Ciliary neurotrophic factor receptor subunit alpha (Cntfr), Mus musculus

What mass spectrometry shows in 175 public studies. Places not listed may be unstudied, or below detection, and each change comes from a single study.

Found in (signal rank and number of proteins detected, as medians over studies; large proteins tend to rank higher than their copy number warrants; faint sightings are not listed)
  cerebrospinal fluid	rank 390 of 1900 (4 studies, 240 to 620)
  dorsal root ganglion	rank 980 of 8800 (2 studies, 860 to 1100)
  astrocytes	rank 930 of 6200 (1 study)
  primary neurons	rank 1300 of 9200 (1 study)
  brainstem	rank 1200 of 5000 (2 studies, 930 to 1400)
  urine	rank 430 of 640 (1 study)
  neuroblastoma tumor	rank 1800 of 8200 (2 studies, 1300 to 2300)
  cerebral cortex	rank 1600 of 5600 (12 studies, middle half 1500 to 2700)
  cerebellum	rank 1600 of 5500 (9 studies, middle half 1500 to 2000)
  brown adipose tissue	rank 1800 of 6600 (2 studies, 1200 to 2400)
  embryonic cerebral cortex	rank 1800 of 6200 (2 studies, 1600 to 2000)
  spinal cord	rank 1700 of 5300 (2 studies, 1300 to 2200)
  hypothalamus	rank 1900 of 6000 (7 studies, 1000 to 2100)
  brain	rank 1800 of 5500 (36 studies, middle half 1500 to 2200)
  hippocampal graft (Homo sapiens with Mus musculus)	rank 2200 of 7600 (1 study)
  cortex	rank 1700 of 4200 (3 studies, 1400 to 3000)
  corpus callosum	rank 1900 of 5100 (2 studies, 1700 to 2100)
  hippocampus	rank 1800 of 4500 (31 studies, middle half 1500 to 2600)
  medial prefrontal cortex	rank 1300 of 2400 (1 study)
  blood myeloid cells	rank 2100 of 6000 (1 study)
  hippocampal neurons	rank 2500 of 7300 (2 studies, 1700 to 3200)
  neural stem cells	rank 1900 of 4000 (3 studies, 950 to 2400)
  sciatic nerve	rank 2500 of 6700 (4 studies, 760 to 3200)
  striatum	rank 2200 of 5400 (8 studies, middle half 1500 to 2700)
  blood plasma	rank 1600 of 2400 (1 study)
  prefrontal cortex	rank 2500 of 5600 (4 studies, 1600 to 3200)
  retina	rank 2300 of 4500 (9 studies, middle half 1600 to 2500)
  ventral tegmental area	rank 2000 of 3200 (1 study)
  cortico-hippocampal neurons	rank 2100 of 3800 (1 study)
  nucleus accumbens	rank 2600 of 5400 (1 study)
  subcutaneous adipose tissue	rank 3400 of 8700 (1 study)
  spleen	rank 3200 of 7400 (2 studies, 3200 to 3300)
  visceral adipose tissue	rank 3600 of 8700 (1 study)
  midbrain	rank 2700 of 5100 (1 study)
  neocortex	rank 2800 of 5100 (1 study)
  cortical neurons	rank 3100 of 6000 (3 studies, 1900 to 5900)
  mixed forebrain culture	rank 2300 of 3300 (1 study)
  neural retina	rank 3200 of 6200 (2 studies)
  pancreatic epithelial cells	rank 3000 of 5400 (1 study)
  GT1-7 cells	rank 2600 of 4200 (1 study)
  thalamus	rank 3900 of 8800 (1 study)
  glomerular endothelial cells	rank 2600 of 4000 (1 study)
  kidney	rank 3400 of 6800 (3 studies, 3000 to 7100)
  stomach	rank 3700 of 7700 (2 studies, 3100 to 4300)
  cultured hippocampal neurons	rank 3000 of 4400 (1 study)
  MIN6 cells	rank 4200 of 8300 (1 study)
  head	rank 3600 of 5800 (1 study)
  microglia	rank 4000 of 6300 (1 study)
  Neuro-2a cells	rank 4300 of 7200 (2 studies, 3700 to 4900)
  embryo head	rank 4700 of 7400 (1 study)
  pancreatic islets	rank 5100 of 8500 (2 studies, 4700 to 5500)
  thoracic aorta	rank 5100 of 7900 (1 study)
  testis	rank 5400 of 8600 (1 study)
  liver	rank 5200 of 7900 (2 studies, 3600 to 6800)
  forebrain	rank 5200 of 7600 (1 study)

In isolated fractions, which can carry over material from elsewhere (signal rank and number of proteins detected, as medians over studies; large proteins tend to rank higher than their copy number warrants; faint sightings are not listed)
  cerebellar neurons, axons	rank 160 of 1100 (1 study)
  Melan-A cells, extracellular vesicles	rank 190 of 830 (1 study)
  hippocampus, synaptosomes	rank 1000 of 8100 (1 study)
  cerebral cortex, synaptosomes	rank 1100 of 8100 (1 study)
  frontal cortex, synaptosomes	rank 720 of 3000 (1 study)
  cancer-associated fibroblasts, culture medium	rank 790 of 3400 (1 study)
  inferior colliculus, synaptosome-enriched P2 fraction	rank 980 of 4700 (1 study)
  GT1-7 cells, light organelle pellet	rank 1000 of 3500 (1 study)
  retina, membranes	rank 1100 of 4200 (1 study)
  cerebral cortex, cytosol	rank 1900 of 8200 (1 study)
  striatum, synaptosomes	rank 1900 of 7800 (1 study)
  hippocampus, cytosol	rank 2200 of 7800 (1 study)

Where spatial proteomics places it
  plasma membrane	E14TG2a cells

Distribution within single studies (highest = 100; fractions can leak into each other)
  brain 100, kidney 22, liver 13
  brain 100, liver 39, kidney 34
  brain 100, stomach 27, spleen 24, subcutaneous white adipose tissue 15, down to gonadal adipose tissue 11
  sciatic nerve 100, dorsal root ganglion 81, dorsal spinal cord 34

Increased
  Fa2h knockout vs wild type, at 13 months of age — myelin purified from brains of mice — 1.4-fold (n=3)
  72 h vs 0 h — mouse embryonic stem cell-derived gastruloids — quantified only in 72 h (n=3)
  96 h vs 0 h — mouse embryonic stem cell-derived gastruloids — quantified only in 96 h (n=3)
  120 h vs 0 h — mouse embryonic stem cell-derived gastruloids — quantified only in 120 h (n=3)

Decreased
  obese vs lean mice, ultracentrifugation-isolated AdEVs — adipocyte-derived extracellular vesicles from epididymal white adipose tissue of male C57BL/6J mice, isolated by ultracentrifugation — 1.7-fold (n=4)
  obese vs lean mice, SEC-isolated AdEVs — adipocyte-derived extracellular vesicles from epididymal white adipose tissue of male C57BL/6J mice, isolated by size-exclusion chromatography — quantified only in lean SEC (n=4)
  4 weeks vs 1 week of age — kidney of C57BL/6J mice — 3.6-fold (n=10)
  anti-THSD7A IgG vs control IgG, in wild-type mice — isolated glomeruli of mice — 2.4-fold (n=7)
  Tmed6 knockdown vs control — mouse MIN6 pancreatic beta-cells — 1.7-fold (n=4)
  beta-cell Vps41 knockout vs floxed control — pancreatic islets of female mice — 2.2-fold (n=3)
  spared nerve injury vs sham surgery, 14 days after — sciatic nerve of 4-week-old male mice — 1.9-fold (n=6)
  imiquimod with vehicle gel vs vehicle gel only — back skin of adult mice — 2.5-fold (n=6)
  cold (5 °C) vs thermoneutral (30 °C), 3 weeks — subcutaneous white adipose tissue of male C57BL/6J mice — 1.8-fold (n=5)

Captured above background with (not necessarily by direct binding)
  light irradiation (100 mA) vs no light — biotin-labeled proteins enriched from mouse cerebellum after in vivo photo-proximity labeling with GRID2 nanobody Nb381-DBF and labeling reagent 2 — 5.1-fold (n=2)
  light irradiation (100 mA) vs no light — biotin-labeled proteins enriched from mouse cerebellum after in vivo photo-proximity labeling with GRID2 nanobody Nb381-DBF and labeling reagent 3 (Hyd-PEG4-dBt) — 3.5-fold (n=2)
  light irradiation (50 mA) vs no light — biotin-labeled proteins enriched from mouse cerebellum after in vivo photo-proximity labeling with GRID2 nanobody Nb381-DBF and labeling reagent 3 (Hyd-PEG4-dBt) — 2.4-fold (n=2)
  Nb381-DBF (GRID2-targeted) vs MBF-COOH photosensitizer — biotin-labeled proteins enriched from mouse cerebellum after in vivo photo-proximity labeling with labeling reagent 2 — 2.3-fold (n=2)
  anti-IgLON5 antibody-induced IgLON5 cluster proximity labeling vs control IgG labeling — primary hippocampal neurons from wild-type neonatal mice cultured to DIV12, biotinylated by antibody-guided proximity labeling — 12-fold (n=4)

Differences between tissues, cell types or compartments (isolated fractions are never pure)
  brain capillary fraction vs whole brain lysate — Mus musculus — 4.7-fold lower (n=4)
  isolated brain endothelial cells vs full brain tissue — Mus musculus — 7.7-fold lower (n=4)
  dorsal spinal cord vs dorsal root ganglia — Mus musculus — 2.3-fold lower (n=6)
  kidney vs brain — Mus musculus — 4.5-fold lower (n=2)
  kidney vs brain — Mus musculus — 3-fold lower (n=2)
  liver vs brain — Mus musculus — 7.7-fold lower (n=2)
  liver vs brain — Mus musculus — 2.6-fold lower (n=2)
  podocytes vs endothelial cells — Mus musculus — quantified only in endothelial (n=5)